Bacteroides thetaiotaomicron BT_1813 – Sulfatase N-terminal domain-containing protein [Q8A6R3]

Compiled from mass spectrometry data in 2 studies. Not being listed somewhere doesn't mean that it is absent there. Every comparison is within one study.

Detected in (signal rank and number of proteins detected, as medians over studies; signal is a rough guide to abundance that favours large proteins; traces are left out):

- cultured cells; no. 1000 of 2000 (1 study)
- cultured cells (Bacteroides thetaiotaomicron with Agathobacter rectalis); no. 1200 of 2000 (1 study)

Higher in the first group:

- BT1221 (G6PDH) deletion vs wild type [whole cells of Bacteroides thetaiotaomicron VPI-5482]: 1.8× (n=6)